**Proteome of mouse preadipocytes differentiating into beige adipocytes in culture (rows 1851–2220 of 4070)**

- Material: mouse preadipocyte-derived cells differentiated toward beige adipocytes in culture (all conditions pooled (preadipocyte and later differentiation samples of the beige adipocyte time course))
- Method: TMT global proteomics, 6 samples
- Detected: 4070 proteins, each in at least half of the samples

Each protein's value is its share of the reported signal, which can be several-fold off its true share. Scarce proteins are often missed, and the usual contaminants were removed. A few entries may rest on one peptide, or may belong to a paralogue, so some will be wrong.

rank,gene,description,amount (ppm)
1851,Add1,Alpha-adducin,42
1852,Pds5b,Sister chromatid cohesion protein PDS5 homolog B,42
1853,Dync1li2,Cytoplasmic dynein 1 light intermediate chain 2,42
1854,Mtmr1,Phosphatidylinositol-3-phosphate phosphatase MTMR1,42
1855,Ssrp1,FACT complex subunit SSRP1,42
1856,Tma7,Translation machinery-associated protein 7,42
1857,Unc119,Protein unc-119 homolog A,42
1858,Otud7b,OTU domain-containing protein 7B,42
1859,Lsm3,U6 snRNA-associated Sm-like protein LSm3,42
1860,Plaur,Urokinase plasminogen activator surface receptor,42
1861,Fkbp5,Peptidyl-prolyl cis-trans isomerase FKBP5,42
1862,Cdc42se1,CDC42 small effector protein 1,42
1863,Faf2,FAS-associated factor 2,42
1864,Numbl,Numb-like protein,42
1865,Kiaa2013,Uncharacterized protein KIAA2013,42
1866,Kidins220,Truncated Kidins220 isoform m5,42
1867,Lsg1,Large subunit GTPase 1 homolog,41
1868,Acsl4,Long-chain-fatty-acid--CoA ligase 4,41
1869,Dnmt1,DNA (cytosine-5)-methyltransferase 1,41
1870,Rab11b,Ras-related protein Rab-11B,41
1871,Rbm4b,RNA-binding protein 4B,41
1872,Lbr,Delta(14)-sterol reductase LBR,41
1873,Fblim1,Filamin-binding LIM protein 1,41
1874,Sptlc2,Serine palmitoyltransferase 2,41
1875,Cpne3,Copine-3,41
1876,Kdm3b,Lysine-specific demethylase 3B,41
1877,Fam50a,Protein FAM50A,41
1878,Ube2f,NEDD8-conjugating enzyme UBE2F,41
1879,Atf7,Cyclic AMP-dependent transcription factor ATF-7,41
1880,Taf9,Transcription initiation factor TFIID subunit 9,41
1881,Cspg4,Chondroitin sulfate proteoglycan 4,41
1882,Arg1,Arginase-1,41
1883,Tipin,TIMELESS-interacting protein,41
1884,Rbm10,RNA-binding protein 10,41
1885,Dnajb2,DnaJ homolog subfamily B member 2,41
1886,Txlng,Gamma-taxilin,41
1887,Polr1g,DNA-directed RNA polymerase I subunit RPA34,41
1888,Macf1,"Microtubule-actin cross-linking factor 1, isoforms 1/2/3/4",41
1889,Bclaf3,BCLAF1 and THRAP3 family member 3,41
1890,Sgta,Small glutamine-rich tetratricopeptide repeat-containing protein alpha,41
1891,Dvl1,Segment polarity protein dishevelled homolog DVL-1,41
1892,Fnbp4,Formin-binding protein 4,40
1893,Ak3,"GTP:AMP phosphotransferase AK3, mitochondrial",40
1894,Tpp1,Tripeptidyl-peptidase 1,40
1895,Mcat,"Malonyl-CoA-acyl carrier protein transacylase, mitochondrial",40
1896,Oxsr1,Serine/threonine-protein kinase OSR1,40
1897,Map3k2,Mitogen-activated protein kinase kinase kinase 2,40
1898,Tp53bp1,TP53-binding protein 1,40
1899,Mrpl15,Large ribosomal subunit protein uL15m,40
1900,Mettl26,Methyltransferase-like 26,40
1901,Rab11fip5,Rab11 family-interacting protein 5,40
1902,Sar1a,Small COPII coat GTPase SAR1A,40
1903,Akap13,A-kinase anchor protein 13,40
1904,Cttnbp2nl,CTTNBP2 N-terminal-like protein,40
1905,Stat5a,Signal transducer and activator of transcription 5A,40
1906,Dtx3l,E3 ubiquitin-protein ligase DTX3L,40
1907,Cic,Protein capicua homolog,40
1908,Spag7,Sperm-associated antigen 7,40
1909,Glrx5,"Glutaredoxin-related protein 5, mitochondrial",40
1910,Gabpb2,GA-binding protein subunit beta-2,40
1911,Sap130,Histone deacetylase complex subunit SAP130,40
1912,Prpf31,U4/U6 small nuclear ribonucleoprotein Prp31,40
1913,Chmp1a,Charged multivesicular body protein 1a,40
1914,Nt5c2,Cytosolic purine 5'-nucleotidase,40
1915,Dbn1,Drebrin,40
1916,Isg15,Ubiquitin-like protein ISG15,40
1917,Pik3ap1,Phosphoinositide 3-kinase adapter protein 1,40
1918,Tpt1,Translationally-controlled tumor protein,40
1919,Rab3gap1,Rab3 GTPase-activating protein catalytic subunit,40
1920,Plin2,Perilipin-2,39
1921,Twf1,Twinfilin-1,39
1922,Chd4,Chromodomain-helicase-DNA-binding protein 4,39
1923,Patl1,Protein PAT1 homolog 1,39
1924,Smim13,Small integral membrane protein 13,39
1925,Hyou1,Hypoxia up-regulated protein 1,39
1926,Iars2,"Isoleucine--tRNA ligase, mitochondrial",39
1927,Gale,UDP-glucose 4-epimerase,39
1928,Dhx29,ATP-dependent RNA helicase DHX29,39
1929,Cc2d1b,Coiled-coil and C2 domain-containing protein 1B,39
1930,Shoc2,Leucine-rich repeat protein SHOC-2,39
1931,Q9D937,Uncharacterized protein C11orf98 homolog,39
1932,Trak1,Trafficking kinesin-binding protein 1,39
1933,Tpp2,Tripeptidyl-peptidase 2,39
1934,Prpf18,Pre-mRNA-splicing factor 18,39
1935,Ube2e3,Ubiquitin-conjugating enzyme E2 E3,39
1936,Rbpms2,RNA-binding protein with multiple splicing 2,39
1937,Dus3l,tRNA-dihydrouridine(47) synthase [NAD(P)(+)]-like,39
1938,Fdxr,"NADPH:adrenodoxin oxidoreductase, mitochondrial",39
1939,Ccdc47,PAT complex subunit CCDC47,39
1940,Cutc,Copper homeostasis protein cutC homolog,39
1941,Dhrs1,Dehydrogenase/reductase SDR family member 1,39
1942,Arhgef17,Rho guanine nucleotide exchange factor 17,39
1943,Ncbp2,Nuclear cap-binding protein subunit 2,39
1944,Scarb1,Scavenger receptor class B member 1,39
1945,Tom1,Target of Myb1 membrane trafficking protein,39
1946,Gnptg,N-acetylglucosamine-1-phosphotransferase subunit gamma,39
1947,Hexb,Beta-hexosaminidase subunit beta,38
1948,Camk2d,Calcium/calmodulin-dependent protein kinase type II subunit delta,38
1949,Exosc4,Exosome complex component RRP41,38
1950,Rab1a,Ras-related protein Rab-1A,38
1951,Aldh1l2,Mitochondrial 10-formyltetrahydrofolate dehydrogenase,38
1952,Ltbp1,Latent-transforming growth factor beta-binding protein 1,38
1953,Septin11,Septin-11,38
1954,Aff4,AF4/FMR2 family member 4,38
1955,Notch2,Neurogenic locus notch homolog protein 2,38
1956,Wnk4,Serine/threonine-protein kinase WNK4,38
1957,Ccn5,CCN family member 5,38
1958,Fech,"Ferrochelatase, mitochondrial",38
1959,Cst3,Cystatin-C,38
1960,Rbpms,RNA-binding protein with multiple splicing,38
1961,Stx18,Syntaxin-18,38
1962,Zfand2b,AN1-type zinc finger protein 2B,38
1963,Pts,6-pyruvoyl tetrahydrobiopterin synthase,38
1964,Prc1,Protein regulator of cytokinesis 1,38
1965,Caap1,Caspase activity and apoptosis inhibitor 1,38
1966,Dhrs13,Dehydrogenase/reductase SDR family member 13,38
1967,Gtf2i,General transcription factor II-I,38
1968,Sik3,Serine/threonine-protein kinase SIK3,38
1969,Arsb,Arylsulfatase B,38
1970,Emilin1,EMILIN-1,38
1971,Ccdc137,Coiled-coil domain-containing protein 137,38
1972,Ccdc93,Coiled-coil domain-containing protein 93,38
1973,Col5a2,Collagen alpha-2(V) chain,37
1974,Got1,"Aspartate aminotransferase, cytoplasmic",37
1975,Usp53,Ubiquitin carboxyl-terminal hydrolase 53,37
1976,Aacs,Acetoacetyl-CoA synthetase,37
1977,Plpp6,Polyisoprenoid diphosphate/phosphate phosphohydrolase PLPP6,37
1978,Cfb,Complement factor B,37
1979,R3hcc1l,Coiled-coil domain-containing protein R3HCC1L,37
1980,G0s2,G0/G1 switch protein 2,37
1981,Srp72,Signal recognition particle subunit SRP72,37
1982,Gbe1,"1,4-alpha-glucan-branching enzyme",37
1983,Nedd4l,E3 ubiquitin-protein ligase NEDD4-like,37
1984,Dxo,Decapping nuclease,37
1985,Itgb1,Integrin beta-1,37
1986,Ubxn6,UBX domain-containing protein 6,37
1987,Rpl9,Large ribosomal subunit protein uL6,37
1988,Slc4a1ap,"Solute carrier family 4 (anion exchanger), member 1, adaptor protein",37
1989,Ppp2r5e,Serine/threonine-protein phosphatase 2A 56 kDa regulatory subunit epsilon isoform,37
1990,Dhodh,"Dihydroorotate dehydrogenase (quinone), mitochondrial",37
1991,Mat2a,S-adenosylmethionine synthase isoform type-2,37
1992,Srp19,Signal recognition particle 19 kDa protein,37
1993,Ifi203a,Ifi203a,37
1994,Pde3b,"cGMP-inhibited 3',5'-cyclic phosphodiesterase 3B",37
1995,Setd1a,Histone-lysine N-methyltransferase SETD1A,37
1996,Gdi2,Rab GDP dissociation inhibitor beta,37
1997,Adi1,Acireductone dioxygenase,37
1998,Lss,Lanosterol synthase,37
1999,Rps6kb1,Ribosomal protein S6 kinase beta-1,37
2000,Prrx1,Paired mesoderm homeobox protein 1,37
2001,Gtf2f2,General transcription factor IIF subunit 2,37
2002,Trim33,E3 ubiquitin-protein ligase TRIM33,37
2003,Fhl1,Four and a half LIM domains protein 1,37
2004,Efemp1,EGF-containing fibulin-like extracellular matrix protein 1,37
2005,Micall2,MICAL-like protein 2,37
2006,Mrps18b,Small ribosomal subunit protein mS40,36
2007,Rfx1,MHC class II regulatory factor RFX1,36
2008,Slc2a1,"Solute carrier family 2, facilitated glucose transporter member 1",36
2009,Fmnl3,Formin-like protein 3,36
2010,Tjap1,Tight junction-associated protein 1,36
2011,Dglucy,"D-glutamate cyclase, mitochondrial",36
2012,Mtx1,Metaxin-1,36
2013,Ilf3,Interleukin enhancer-binding factor 3,36
2014,Hspa1b,Heat shock 70 kDa protein 1B,36
2015,Pptc7,Protein phosphatase PTC7 homolog,36
2016,Ddx46,Probable ATP-dependent RNA helicase DDX46,36
2017,Adnp,Activity-dependent neuroprotector homeobox protein,36
2018,Psmb7,Proteasome subunit beta type-7,36
2019,Ptpn2,Tyrosine-protein phosphatase non-receptor type 2,36
2020,Abraxas2,BRISC complex subunit Abraxas 2,36
2021,Pold2,DNA polymerase delta subunit 2,36
2022,Ccna2,Cyclin-A2,36
2023,Snap23,Synaptosomal-associated protein 23,36
2024,Mapk8,Mitogen-activated protein kinase 8,36
2025,Optn,Optineurin,36
2026,Necap2,Adaptin ear-binding coat-associated protein 2,36
2027,Ppp6c,Serine/threonine-protein phosphatase 6 catalytic subunit,35
2028,Aifm1,"Apoptosis-inducing factor 1, mitochondrial",35
2029,Ythdf3,YTH domain-containing family protein 3,35
2030,Tuba1a,Tubulin alpha-1A chain,35
2031,Papola,Poly(A) polymerase alpha,35
2032,Cdc42ep1,Cdc42 effector protein 1,35
2033,SKI,Superkiller complex protein 2,35
2034,Tubb2a,Tubulin beta-2A chain,35
2035,Ypel5,Protein yippee-like 5,35
2036,Rnf2,E3 ubiquitin-protein ligase RING2,35
2037,Stau2,Double-stranded RNA-binding protein Staufen homolog 2,35
2038,Specc1l,Cytospin-A,35
2039,Rps6ka1,Ribosomal protein S6 kinase alpha-1,35
2040,Isy1,Pre-mRNA-splicing factor ISY1 homolog,35
2041,Ipo5,Importin-5,35
2042,Tma16,Translation machinery-associated protein 16,35
2043,Rasal2,RAS protein activator like 2,35
2044,Sntb1,Beta-1-syntrophin,35
2045,Npepps,Puromycin-sensitive aminopeptidase,35
2046,Rhog,Rho-related GTP-binding protein RhoG,35
2047,Akr1e2,"1,5-anhydro-D-fructose reductase",35
2048,Gda,Guanine deaminase,35
2049,Exosc5,Exosome complex component RRP46,35
2050,Phldb2,Pleckstrin homology-like domain family B member 2,35
2051,Gins4,DNA replication complex GINS protein SLD5,35
2052,Rnf25,E3 ubiquitin-protein ligase RNF25,34
2053,Npc2,NPC intracellular cholesterol transporter 2,34
2054,2310009B15Rik,RIKEN cDNA 2310009B15 gene,34
2055,Wdr73,Integrator complex assembly factor WDR73,34
2056,P33monox,Putative monooxygenase p33MONOX,34
2057,Plod2,"Procollagen-lysine,2-oxoglutarate 5-dioxygenase 2",34
2058,Itsn2,Intersectin-2,34
2059,Grpel2,"GrpE protein homolog 2, mitochondrial",34
2060,Pdia6,Protein disulfide-isomerase A6,34
2061,Coq3,"Ubiquinone biosynthesis O-methyltransferase, mitochondrial",34
2062,Asph,Aspartyl/asparaginyl beta-hydroxylase,34
2063,Pfkfb3,"6-phosphofructo-2-kinase/fructose-2,6-biphosphatase 3",34
2064,Mblac1,Metallo-beta-lactamase domain-containing protein 1,34
2065,Ppp4r3a,Serine/threonine-protein phosphatase 4 regulatory subunit 3A,34
2066,Ube2a,Ubiquitin-conjugating enzyme E2 A,34
2067,Otud6b,Deubiquitinase OTUD6B,34
2068,Exosc3,Exosome complex component RRP40,34
2069,9330159F19Rik,RIKEN cDNA 9330159F19 gene,34
2070,Bysl,Bystin,34
2071,Gfm2,"Ribosome-releasing factor 2, mitochondrial",34
2072,Qtrt1,Queuine tRNA-ribosyltransferase catalytic subunit 1,34
2073,Arhgap31,Rho GTPase-activating protein 31,34
2074,Sri,Sorcin,34
2075,Sp100,Nuclear antigen Sp100,34
2076,Habp4,Intracellular hyaluronan-binding protein 4,34
2077,Rgl3,Ral guanine nucleotide dissociation stimulator-like 3,34
2078,Ankle2,Ankyrin repeat and LEM domain-containing protein 2,34
2079,Kri1,Protein KRI1 homolog,34
2080,Gtf2a2,Transcription initiation factor IIA subunit 2,34
2081,Wdr37,WD repeat-containing protein 37,34
2082,Pisd,"Phosphatidylserine decarboxylase proenzyme, mitochondrial",34
2083,Col16a1,Collagen alpha-1(XVI) chain,34
2084,Lmcd1,LIM and cysteine-rich domains protein 1,34
2085,Chek2,Serine/threonine-protein kinase Chk2,34
2086,Mmgt1,ER membrane protein complex subunit 5,34
2087,Nxf1,Nuclear RNA export factor 1,34
2088,Micall1,MICAL-like protein 1,34
2089,Exoc3,Exocyst complex component 3,34
2090,Spats2,Spermatogenesis-associated serine-rich protein 2,34
2091,Ftsj3,pre-rRNA 2'-O-ribose RNA methyltransferase FTSJ3,34
2092,Snn,Stannin,33
2093,Lrch4,Leucine-rich repeat and calponin homology domain-containing protein 4,33
2094,Clasp1,CLIP-associating protein 1,33
2095,Wiz,Widely-interspaced zinc finger motifs,33
2096,Csnk1e,Casein kinase I isoform epsilon,33
2097,Tmsb10,Thymosin beta-10,33
2098,Cebpb,CCAAT/enhancer-binding protein beta,33
2099,Plcb3,"1-phosphatidylinositol 4,5-bisphosphate phosphodiesterase beta-3",33
2100,Zbtb20,Zinc finger and BTB domain-containing protein 20,33
2101,Erlin2,Erlin-2,33
2102,Arhgef18,Rho guanine nucleotide exchange factor 18,33
2103,Setd2,Histone-lysine N-methyltransferase SETD2,33
2104,Las1l,Ribosomal biogenesis protein LAS1L,33
2105,Vax2,Ventral anterior homeobox 2,33
2106,Kifc5b,Kinesin-like protein,33
2107,Cep131,Centrosomal protein of 131 kDa,33
2108,Bnip1,Vesicle transport protein SEC20,33
2109,Tmsb4x,Thymosin beta-4,33
2110,Acy1,Aminoacylase-1,33
2111,Lum,Lumican,33
2112,Yju2,Splicing factor YJU2,33
2113,Suclg2,"Succinate--CoA ligase [GDP-forming] subunit beta, mitochondrial",33
2114,Mef2d,Myocyte-specific enhancer factor 2D,33
2115,Rab18,Ras-related protein Rab-18,33
2116,Blvrb,Flavin reductase (NADPH),33
2117,Hacd2,Very-long-chain (3R)-3-hydroxyacyl-CoA dehydratase 2,33
2118,Tsn,Translin,33
2119,Srgap2,SLIT-ROBO Rho GTPase-activating protein 2,33
2120,Pebp1,Phosphatidylethanolamine-binding protein 1,33
2121,Ufl1,E3 UFM1-protein ligase 1,33
2122,Ophn1,Oligophrenin-1,33
2123,Synrg,Synergin gamma,33
2124,Golm1,Golgi membrane protein 1,33
2125,Gins1,DNA replication complex GINS protein PSF1,33
2126,Rbm39,RNA-binding protein 39,33
2127,Nploc4,Nuclear protein localization protein 4 homolog,32
2128,Chchd1,Small ribosomal subunit protein mS37,32
2129,Septin2,Septin-2,32
2130,Ahctf1,Protein ELYS,32
2131,Kif11,Kinesin-like protein KIF11,32
2132,Ethe1,"Persulfide dioxygenase ETHE1, mitochondrial",32
2133,Cdk12,Cyclin-dependent kinase 12,32
2134,Aldh1a7,"Aldehyde dehydrogenase, cytosolic 1",32
2135,Stk24,Serine/threonine-protein kinase 24,32
2136,Gaa,Lysosomal alpha-glucosidase,32
2137,Nt5c,"5'(3')-deoxyribonucleotidase, cytosolic type",32
2138,Ndufb10,NADH dehydrogenase [ubiquinone] 1 beta subcomplex subunit 10,32
2139,Ephx2,Bifunctional epoxide hydrolase 2,32
2140,Scamp1,Secretory carrier-associated membrane protein 1,32
2141,Nars1,"Asparagine--tRNA ligase, cytoplasmic",32
2142,Spp2,Secreted phosphoprotein 24,32
2143,Mastl,Serine/threonine-protein kinase greatwall,32
2144,Pnpla6,Patatin-like phospholipase domain-containing protein 6,32
2145,Nmnat1,Nicotinamide/nicotinic acid mononucleotide adenylyltransferase 1,32
2146,Mogs,Mannosyl-oligosaccharide glucosidase,32
2147,Etfrf1,Electron transfer flavoprotein regulatory factor 1,32
2148,Ahcyl1,S-adenosylhomocysteine hydrolase-like protein 1,32
2149,Khdrbs3,"KH domain-containing, RNA-binding, signal transduction-associated protein 3",32
2150,Rpl26,Large ribosomal subunit protein uL24,31
2151,Pcdh19,Protocadherin-19,31
2152,Fgfr1op2,FGFR1 oncogene partner 2 homolog,31
2153,Nkapd1,NKAP domain containing 1,31
2154,Plod1,"Procollagen-lysine,2-oxoglutarate 5-dioxygenase 1",31
2155,Tspan3,Tetraspanin-3,31
2156,Nfkb1,Nuclear factor NF-kappa-B p105 subunit,31
2157,Gprc5b,G-protein coupled receptor family C group 5 member B,31
2158,Ube2o,(E3-independent) E2 ubiquitin-conjugating enzyme UBE2O,31
2159,Bckdk,Branched-chain alpha-ketoacid dehydrogenase kinase,31
2160,Timp2,Metalloproteinase inhibitor 2,31
2161,Mideas,Mitotic deacetylase associated SANT domain protein,31
2162,Mrpl43,Large ribosomal subunit protein mL43,31
2163,Dnmbp,Dynamin-binding protein,31
2164,Ncoa1,Nuclear receptor coactivator 1,31
2165,Dmap1,DNA methyltransferase 1-associated protein 1,31
2166,Ubqln4,Ubiquilin-4,31
2167,Sdad1,Protein SDA1 homolog,31
2168,Ubr4,E3 ubiquitin-protein ligase UBR4,31
2169,Rps12,Small ribosomal subunit protein eS12,31
2170,Utp18,U3 small nucleolar RNA-associated protein 18 homolog,31
2171,Becn1,Beclin-1,31
2172,Gripap1,GRIP1-associated protein 1,31
2173,Sec23ip,SEC23-interacting protein,31
2174,Rbm42,RNA-binding protein 42,31
2175,Uba5,Ubiquitin-like modifier-activating enzyme 5,31
2176,Ikbkg,NF-kappa-B essential modulator,31
2177,Morc2a,ATPase MORC2A,31
2178,Cfl2,Cofilin-2,31
2179,Gcn1,Stalled ribosome sensor GCN1,31
2180,Ccdc59,Thyroid transcription factor 1-associated protein 26,30
2181,Myo1c,Unconventional myosin-Ic,30
2182,Kmt2d,Histone-lysine N-methyltransferase 2D,30
2183,Srprb,Signal recognition particle receptor subunit beta,30
2184,Phka1,"Phosphorylase b kinase regulatory subunit alpha, skeletal muscle isoform",30
2185,Ifi207,Interferon activated gene 207,30
2186,Incenp,Inner centromere protein,30
2187,Rnf13,E3 ubiquitin-protein ligase RNF13,30
2188,Taf6,Transcription initiation factor TFIID subunit 6,30
2189,Thbd,Thrombomodulin,30
2190,Glcci1,Glucocorticoid-induced transcript 1 protein,30
2191,Wasl,Actin nucleation-promoting factor WASL,30
2192,Tmem11,"Transmembrane protein 11, mitochondrial",30
2193,Osbpl2,Oxysterol-binding protein-related protein 2,30
2194,Slc4a7,Sodium bicarbonate cotransporter 3,30
2195,Sdhaf3,"Succinate dehydrogenase assembly factor 3, mitochondrial",30
2196,Mpc1,Mitochondrial pyruvate carrier 1,30
2197,Pcca,"Propionyl-CoA carboxylase alpha chain, mitochondrial",30
2198,Dcxr,L-xylulose reductase,30
2199,Pla2g4a,Cytosolic phospholipase A2,30
2200,Ece1,Endothelin-converting enzyme 1,30
2201,Srp54,Signal recognition particle subunit SRP54,30
2202,Mrpl58,Large ribosomal subunit protein mL62,30
2203,mCG_142047,,30
2204,Ccdc86,Coiled-coil domain-containing protein 86,30
2205,Znf143,Zinc finger protein 143,30
2206,Marchf5,E3 ubiquitin-protein ligase MARCHF5,30
2207,Rnh1,Ribonuclease inhibitor,29
2208,Cenpu,Centromere protein U,29
2209,Igf2bp1,Insulin-like growth factor 2 mRNA-binding protein 1,29
2210,Ndufa2,NADH dehydrogenase [ubiquinone] 1 alpha subcomplex subunit 2,29
2211,Cops2,COP9 signalosome complex subunit 2,29
2212,Cct7,T-complex protein 1 subunit eta,29
2213,Nol8,Nucleolar protein 8,29
2214,Sncg,Gamma-synuclein,29
2215,Synpo,Synaptopodin,29
2216,D17h6s53e,Uncharacterized protein C6orf47 homolog,29
2217,Nt5c3a,Cytosolic 5'-nucleotidase 3A,29
2218,Smc3,Structural maintenance of chromosomes protein 3,29
2219,Oas1a,2'-5'-oligoadenylate synthase 1A,29
2220,Apeh,Acylamino-acid-releasing enzyme,29